**RNA-binding protein YhbY (yhbY) in Escherichia coli**

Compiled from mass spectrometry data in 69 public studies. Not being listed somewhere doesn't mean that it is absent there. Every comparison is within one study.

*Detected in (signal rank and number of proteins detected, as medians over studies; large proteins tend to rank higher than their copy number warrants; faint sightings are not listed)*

cultured cells (Escherichia coli with Escherichia phage hildybeyeler) | no. 330 of 2400 (1 study)
cultured cells (Escherichia coli with Escherichia virus T7) | no. 450 of 2700 (1 study)
biofilm | no. 550 of 2100 (2 studies, 190 to 900)
cultured cells | no. 610 of 1700 (57 studies, middle half 380 to 780)
cultured cells (Escherichia coli with Eggerthella lenta) | no. 540 of 1300 (1 study)
adhered cells | no. 640 of 1000 (1 study)
cultured cells (Escherichia coli with Piromyces finnis) | no. 980 of 1600 (1 study)

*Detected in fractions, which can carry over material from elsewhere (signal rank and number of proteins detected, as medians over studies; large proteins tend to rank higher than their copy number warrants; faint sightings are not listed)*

cultured cells, 40S particles | no. 48 of 1000 (1 study)
cultured cells, 50S ribosomal subunits | no. 56 of 560 (1 study)
cultured cells, 50S ribosomal particles | no. 86 of 860 (1 study)
cultured cells, soluble fraction | no. 240 of 2100 (1 study)
cultured cells, extracellular vesicles | no. 180 of 750 (1 study)
cultured cells, 30S ribosomal particles | no. 230 of 1000 (1 study)
cultured cells, soluble high molecular weight fraction | no. 370 of 1800 (1 study)
cultured cells, insoluble fraction | no. 400 of 2000 (2 studies, 280 to 520)

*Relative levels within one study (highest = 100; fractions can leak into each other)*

fractions of cultured cells: membrane vesicles, gradient fraction 2 100, membrane vesicles, gradient fraction 11 72, membrane vesicles 55, membrane vesicles, gradient fraction 10 54, down to membrane vesicles, gradient fraction 5 30

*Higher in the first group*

90 min outgrowth vs stationary phase (0 min) [Escherichia coli K-12 cells growing in LB]: 3.4-fold (n=2)
nitroxoline-resistant mutant M10 vs wild type [Escherichia coli ATCC 25922 grown to early stationary phase in Mueller-Hinton broth]: 1.9-fold (n=4)
EPEC-0 infection (2 h) vs uninfected [human SNU-C5 colorectal cancer cells]: 5.7-fold (n=2)
EPEC-1 infection (2 h) vs uninfected [human SNU-C5 colorectal cancer cells]: 26-fold (n=2)
EPEC-2 infection (2 h) vs uninfected [human SNU-C5 colorectal cancer cells]: 21-fold (n=2)
EPEC-1 TirAA infection (2 h) vs uninfected [human SNU-C5 colorectal cancer cells]: 31-fold (n=2)

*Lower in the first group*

dnaKJ deletion vs wild type [Escherichia coli MG1655 cells grown in LB]: 1.7-fold (n=2)
dnaKJ and lon deletion vs wild type [Escherichia coli MG1655 cells grown in LB]: 2.1-fold (n=2)
periplasmic hGH production (DsbA signal peptide) vs empty vector [Escherichia coli W3110 Δrha cells carrying a rhamnose-inducible expression vector, grown in LB]: 3-fold (n=3)
rpoB H526Y mutant vs wild type [Escherichia coli MG1655 cultures grown to mid-log phase]: 1.8-fold (n=3)
20S particles vs 30S particles, both in rneΔMTS strain [20S particles from sucrose gradients of Escherichia coli K-12 cells vs 30S ribosomal particles from sucrose gradients of Escherichia coli K-12 cells]: 10-fold (n=3)
K4M-derived strains (cnFDH) vs K4e parent (psFDH), during mevalonate production [formatotrophic engineered Escherichia coli strains carrying a mevalonate pathway plasmid, grown on formate and glucose]: 2-fold (n=4)
K4M* strain vs K4e parental strain, during mevalonate production [engineered formatotrophic Escherichia coli K4 strains carrying the mevalonate pathway plasmid]: 1.8-fold (n=4)
evolved K4Me1 vs K4e parental strain, during mevalonate production [engineered formatotrophic Escherichia coli K4 strains carrying the mevalonate pathway plasmid]: 1.9-fold (n=4)
evolved K4Me2 vs K4e parental strain, during mevalonate production [engineered formatotrophic Escherichia coli K4 strains carrying the mevalonate pathway plasmid]: 2.8-fold (n=4)

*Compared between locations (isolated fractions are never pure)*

outer membrane vesicles vs parent whole bacteria [Escherichia coli cultured cells]: 2.1-fold higher (n=3)